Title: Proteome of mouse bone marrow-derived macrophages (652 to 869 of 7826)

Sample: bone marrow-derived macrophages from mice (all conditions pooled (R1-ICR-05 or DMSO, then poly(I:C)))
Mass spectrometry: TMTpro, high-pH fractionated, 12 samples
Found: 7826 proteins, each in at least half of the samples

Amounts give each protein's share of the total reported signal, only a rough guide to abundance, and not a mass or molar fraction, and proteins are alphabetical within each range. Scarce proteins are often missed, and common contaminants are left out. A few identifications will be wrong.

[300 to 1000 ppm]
Abcc1 (Multidrug resistance-associated protein 1) [O35379]; Abcd3 (ATP-binding cassette sub-family D member 3) [P55096]; Abcf2 (ATP-binding cassette sub-family F member 2) [Q99LE6]; Adk (Adenosine kinase) [P55264]; Adss2 (Adenylosuccinate synthetase isozyme 2) [P46664]; Akr1b8 (Aldose reductase-related protein 2) [P45377]; Alcam (CD166 antigen) [Q61490]; Ankfy1 (Rabankyrin-5) [Q810B6]; Ap1b1 (AP-1 complex subunit beta-1) [O35643]; Ap2a2 (AP-2 complex subunit alpha-2) [P17427]; Ap3d1 (AP-3 complex subunit delta-1) [O54774]; Apbb1ip (Amyloid beta A4 precursor protein-binding family B member 1-interacting protein) [Q8R5A3]; Arg1 (Arginase-1) [Q61176]; Arhgap18 (Rho GTPase-activating protein 18) [Q8K0Q5]; Atp5if1 (ATPase inhibitor, mitochondrial) [O35143]; Atp6v0a1 (V-type proton ATPase 116 kDa subunit a 1) [Q9Z1G4].
Atp6v0d1 (V-type proton ATPase subunit d 1) [P51863]; Atp6v1d (V-type proton ATPase subunit D) [P57746]; Bicd2 (Protein bicaudal D homolog 2) [Q921C5]; Blvrb (Flavin reductase (NADPH)) [Q923D2]; Bzw1 (eIF5-mimic protein 2) [Q9CQC6]; Cacybp (Calcyclin-binding protein) [Q9CXW3]; Capza2 (F-actin-capping protein subunit alpha-2) [P47754]; Ccdc88b (Coiled-coil domain-containing protein 88B) [Q4QRL3]; Ccdc93 (Coiled-coil domain-containing protein 93) [Q7TQK5]; Cdc42 (Cell division control protein 42 homolog) [P60766]; Cdc42bpb (Serine/threonine-protein kinase MRCK beta) [Q7TT50]; Clta (Clathrin light chain A) [O08585]; Csf1r (Macrophage colony-stimulating factor 1 receptor) [P09581]; Cul3 (Cullin-3) [Q9JLV5]; Cycs (Cytochrome c, somatic) [P62897]; Dbnl (Drebrin-like protein) [Q62418].
Dctn2 (Dynactin subunit 2) [Q99KJ8]; Dhx58 (ATP-dependent RNA helicase DHX58) [Q99J87]; Diaph2 (Protein diaphanous homolog 2) [O70566]; Dock7 (Dedicator of cytokinesis protein 7) [Q8R1A4]; Dstn (Destrin) [Q9R0P5]; Echs1 (Enoyl-CoA hydratase, mitochondrial) [Q8BH95]; Edc4 (Enhancer of mRNA-decapping protein 4) [Q3UJB9]; Eif2s3x (Eukaryotic translation initiation factor 2 subunit 3, X-linked) [Q9Z0N1]; Eif4g3 (Eukaryotic translation initiation factor 4 gamma 3) [Q80XI3]; Eloa (Elongin-A) [Q8CB77]; Eps15 (Epidermal growth factor receptor substrate 15) [P42567]; Etfb (Electron transfer flavoprotein subunit beta) [Q9DCW4]; Evl (Ena/VASP-like protein) [P70429]; Exoc4 (Exocyst complex component 4) [O35382]; Fcgr1 (High affinity immunoglobulin gamma Fc receptor I) [P26151]; Fdps (Farnesyl pyrophosphate synthase) [Q920E5].
Galns (N-acetylgalactosamine-6-sulfatase) [Q571E4]; Gapvd1 (GTPase-activating protein and VPS9 domain-containing protein 1) [Q6PAR5]; Gk (Glycerol kinase) [Q64516]; Gmip (GEM-interacting protein) [Q6PGG2]; Gmps (GMP synthase [glutamine-hydrolyzing]) [Q3THK7]; Grb2 (Growth factor receptor-bound protein 2) [Q60631]; Gtpbp4 (GTP-binding protein 4) [Q99ME9]; H2az2 (Histone H2A.V) [Q3THW5]; Hars1 (Histidine--tRNA ligase, cytoplasmic) [Q61035]; Hmox1 (Heme oxygenase 1) [P14901]; Hspe1 (10 kDa heat shock protein, mitochondrial) [Q64433]; Htt (Huntingtin) [P42859]; Ik (Protein Red) [Q9Z1M8]; Impdh2 (Inosine-5'-monophosphate dehydrogenase 2) [P24547]; Itgav (Integrin alpha-V) [P43406]; Kif15 (Kinesin-like protein KIF15) [Q6P9L6].
Larp1 (La-related protein 1) [Q6ZQ58]; Letm1 (Mitochondrial proton/calcium exchanger protein) [Q9Z2I0]; Lonp1 (Lon protease homolog, mitochondrial) [Q8CGK3]; Map1s (Microtubule-associated protein 1S) [Q8C052]; Map7d1 (MAP7 domain-containing protein 1) [A2AJI0]; Mapre1 (Microtubule-associated protein RP/EB family member 1) [Q61166]; Mat2a (S-adenosylmethionine synthase isoform type-2) [Q3THS6]; Msh2 (DNA mismatch repair protein Msh2) [P43247]; Msh6 (DNA mismatch repair protein Msh6) [P54276]; Msr1 (Macrophage scavenger receptor types I and II) [P30204]; Mtdh (Protein LYRIC) [Q80WJ7]; Naa25 (N-alpha-acetyltransferase 25, NatB auxiliary subunit) [Q8BWZ3]; Nceh1 (Neutral cholesterol ester hydrolase 1) [Q8BLF1]; Nes (Nestin) [Q6P5H2]; Nup133 (Nuclear pore complex protein Nup133) [Q8R0G9]; Pafah1b1 (Platelet-activating factor acetylhydrolase IB subunit beta) [P63005].
Pdcd11 (Protein RRP5 homolog) [Q6NS46]; Picalm (Phosphatidylinositol-binding clathrin assembly protein) [Q7M6Y3]; Pikfyve (1-phosphatidylinositol 3-phosphate 5-kinase) [Q9Z1T6]; Pkn1 (Serine/threonine-protein kinase N1) [P70268]; Plaa (Phospholipase A-2-activating protein) [P27612]; Plin3 (Perilipin-3) [Q9DBG5]; Plxna1 (Plexin-A1) [P70206]; Pnpt1 (Polyribonucleotide nucleotidyltransferase 1, mitochondrial) [Q8K1R3]; Ppp1r12a (Protein phosphatase 1 regulatory subunit 12A) [Q9DBR7]; Prdx6 (Peroxiredoxin-6) [O08709]; Prpf6 (Pre-mRNA-processing factor 6) [Q91YR7]; Psip1 (PC4 and SFRS1-interacting protein) [Q99JF8]; Psma7 (Proteasome subunit alpha type-7) [Q9Z2U0]; Psmc5 (26S proteasome regulatory subunit 8) [P62196]; Psmd13 (26S proteasome non-ATPase regulatory subunit 13) [Q9WVJ2]; Ptgr1 (Prostaglandin reductase 1) [Q91YR9].
Pyhin1 (Pyrin and HIN domain-containing protein 1) [Q8BV49]; Rab14 (Ras-related protein Rab-14) [Q91V41]; Rab3gap2 (Rab3 GTPase-activating protein non-catalytic subunit) [Q8BMG7]; Rab5c (Ras-related protein Rab-5C) [P35278]; Raly (RNA-binding protein Raly) [Q64012]; Rpa1 (Replication protein A 70 kDa DNA-binding subunit) [Q8VEE4]; Rpl15 (Large ribosomal subunit protein eL15) [Q9CZM2]; Rpl21 (Large ribosomal subunit protein eL21) [O09167]; Rpl23 (Large ribosomal subunit protein uL14) [P62830]; Rps12 (Small ribosomal subunit protein eS12) [P63323]; Rps15a (Small ribosomal subunit protein uS8) [P62245]; Rps23 (Small ribosomal subunit protein uS12) [P62267]; Rps8 (Small ribosomal subunit protein eS8) [P62242]; Rrm1 (Ribonucleoside-diphosphate reductase large subunit) [P07742]; Rtcb (RNA-splicing ligase RtcB homolog) [Q99LF4]; Sae1 (SUMO-activating enzyme subunit 1) [Q9R1T2].
Samd9l (Sterile alpha motif domain-containing protein 9-like) [Q69Z37]; Scpep1 (Retinoid-inducible serine carboxypeptidase) [Q920A5]; Sdhb (Succinate dehydrogenase [ubiquinone] iron-sulfur subunit, mitochondrial) [Q9CQA3]; Serpinh1 (Serpin H1) [P19324]; Set (Protein SET) [Q9EQU5]; Sf3a3 (Splicing factor 3A subunit 3) [Q9D554]; Sh3bgrl (Adapter Sh3bgrl) [Q9JJU8]; Sh3pxd2b (SH3 and PX domain-containing protein 2B) [A2AAY5]; Slc25a12 (Electrogenic aspartate/glutamate antiporter SLC25A12, mitochondrial) [Q8BH59]; Slc25a13 (Electrogenic aspartate/glutamate antiporter SLC25A13, mitochondrial) [Q9QXX4]; Slfn5 (Schlafen family member 5) [Q8CBA2]; Sltm (SAFB-like transcription modulator) [Q8CH25]; Son (Protein SON) [Q9QX47]; Sqor (Sulfide:quinone oxidoreductase, mitochondrial) [Q9R112]; Srp68 (Signal recognition particle subunit SRP68) [Q8BMA6]; Srpra (Signal recognition particle receptor subunit alpha) [Q9DBG7].
Srsf3 (Serine/arginine-rich splicing factor 3) [P84104]; St13 (Hsc70-interacting protein) [Q99L47]; Stat3 (Signal transducer and activator of transcription 3) [P42227]; Stxbp3 (Syntaxin-binding protein 3) [Q60770]; Syne1 (Nesprin-1) [Q6ZWR6]; Tbc1d15 (TBC1 domain family member 15) [Q9CXF4]; Tbcd (Tubulin-specific chaperone D) [Q8BYA0]; Tes (Testin) [P47226]; Trip12 (E3 ubiquitin-protein ligase TRIP12) [G5E870]; Uba6 (Ubiquitin-like modifier-activating enzyme 6) [Q8C7R4]; Ubtf (Nucleolar transcription factor 1) [P25976]; Ufl1 (E3 UFM1-protein ligase 1) [Q8CCJ3]; Vapa (Vesicle-associated membrane protein-associated protein A) [Q9WV55]; Vps11 (Vacuolar protein sorting-associated protein 11 homolog) [Q91W86]; Washc4 (WASH complex subunit 4) [Q3UMB9]; Wdhd1 (WD repeat and HMG-box DNA-binding protein 1) [P59328].
Wdr91 (WD repeat-containing protein 91) [Q7TMQ7]; Ywhaq (14-3-3 protein theta) [P68254]; Zc3hav1 (Zinc finger CCCH-type antiviral protein 1) [Q3UPF5].

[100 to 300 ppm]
Adh5 (Alcohol dehydrogenase class-3) [P28474]; Adss1 (Adenylosuccinate synthetase isozyme 1) [P28650]; Agps (Alkyldihydroxyacetonephosphate synthase, peroxisomal) [Q8C0I1]; Aldh18a1 (Delta-1-pyrroline-5-carboxylate synthase) [Q9Z110]; Ampd2 (AMP deaminase 2) [Q9DBT5]; Anxa7 (Annexin A7) [Q07076]; Api5 (Apoptosis inhibitor 5) [O35841]; Arhgap17 (Rho GTPase-activating protein 17) [Q3UIA2]; Arhgap25 (Rho GTPase-activating protein 25) [Q8BYW1]; Arhgef7 (Rho guanine nucleotide exchange factor 7) [Q9ES28]; Arpc3 (Actin-related protein 2/3 complex subunit 3) [Q9JM76]; Asl (Argininosuccinate lyase) [Q91YI0]; Atp2b1 (Plasma membrane calcium-transporting ATPase 1) [G5E829]; Bclaf1 (Bcl-2-associated transcription factor 1) [Q8K019]; Bin2 (Bridging integrator 2) [D3Z6Q9]; Caprin1 (Caprin-1) [Q60865].
Ccar1 (Cell division cycle and apoptosis regulator protein 1) [Q8CH18]; Ccar2 (Cell cycle and apoptosis regulator protein 2) [Q8VDP4]; Cd2ap (CD2-associated protein) [Q9JLQ0]; Ddx6 (Probable ATP-dependent RNA helicase DDX6) [P54823]; Dhrs1 (Dehydrogenase/reductase SDR family member 1) [Q99L04]; Dnajc10 (DnaJ homolog subfamily C member 10) [Q9DC23]; Dnajc7 (DnaJ homolog subfamily C member 7) [Q9QYI3]; Eif3d (Eukaryotic translation initiation factor 3 subunit D) [O70194]; Eif3e (Eukaryotic translation initiation factor 3 subunit E) [P60229]; Fabp4 (Fatty acid-binding protein, adipocyte) [P04117]; Fbn1 (Fibrillin-1) [Q61554]; Fubp1 (Far upstream element-binding protein 1) [Q91WJ8]; Gnpda1 (Glucosamine-6-phosphate deaminase 1) [O88958]; Golga5 (Golgin subfamily A member 5) [Q9QYE6]; Helz2 (3'-5' exoribonuclease HELZ2) [E9QAM5]; Itpr3 (Inositol 1,4,5-trisphosphate-gated calcium channel ITPR3) [P70227].
Lims1 (LIM and senescent cell antigen-like-containing domain protein 1) [Q99JW4]; Lman1 (Protein ERGIC-53) [Q9D0F3]; Lrrc47 (Leucine-rich repeat-containing protein 47) [Q505F5]; Lsp1 (Lymphocyte-specific protein 1) [P19973]; Map2k1 (Dual specificity mitogen-activated protein kinase kinase 1) [P31938]; Naga (Alpha-N-acetylgalactosaminidase) [Q9QWR8]; Nherf1 (Na(+)/H(+) exchange regulatory cofactor NHE-RF1) [P70441]; Nrdc (Nardilysin) [Q8BHG1]; Pcbp1 (Poly(rC)-binding protein 1) [P60335]; Pgm2 (Phosphopentomutase) [Q7TSV4]; Phb1 (Prohibitin 1) [P67778]; Ppid (Peptidyl-prolyl cis-trans isomerase D) [Q9CR16]; Ppm1g (Protein phosphatase 1G) [Q61074]; Prpf40a (Pre-mRNA-processing factor 40 homolog A) [Q9R1C7]; Psat1 (Phosphoserine aminotransferase) [Q99K85]; Ptbp1 (Polypyrimidine tract-binding protein 1) [P17225].
Ptpn11 (Tyrosine-protein phosphatase non-receptor type 11) [P35235]; Rabgap1 (Rab GTPase-activating protein 1) [A2AWA9]; Rbm14 (RNA-binding protein 14) [Q8C2Q3]; Renbp (N-acylglucosamine 2-epimerase) [P82343]; Rpl36a (Large ribosomal subunit protein eL42) [P83882]; Rpl37 (Large ribosomal subunit protein eL37) [Q9D823]; Sacm1l (Phosphatidylinositol-3-phosphatase SAC1) [Q9EP69]; Safb (Scaffold attachment factor B1) [D3YXK2]; Sart1 (U4/U6.U5 tri-snRNP-associated protein 1) [Q9Z315]; Sart3 (Spliceosome associated factor 3, U4/U6 recycling protein) [Q9JLI8]; Sec23b (Protein transport protein Sec23B) [Q9D662]; Sh3kbp1 (SH3 domain-containing kinase-binding protein 1) [Q8R550]; Sin3a (Paired amphipathic helix protein Sin3a) [Q60520]; Slc25a24 (Mitochondrial adenyl nucleotide antiporter SLC25A24) [Q8BMD8]; Snap23 (Synaptosomal-associated protein 23) [O09044]; Snw1 (SNW domain-containing protein 1) [Q9CSN1].
Specc1 (Cytospin-B) [Q5SXY1]; Srp54 (Signal recognition particle subunit SRP54) [P14576]; Tcerg1 (Transcription elongation regulator 1) [Q8CGF7]; Tlr7 (Toll-like receptor 7) [P58681]; Uqcrc2 (Cytochrome b-c1 complex subunit 2, mitochondrial) [Q9DB77]; Usp47 (Ubiquitin carboxyl-terminal hydrolase 47) [Q8BY87]; Wdfy3 (WD repeat and FYVE domain-containing protein 3) [Q6VNB8].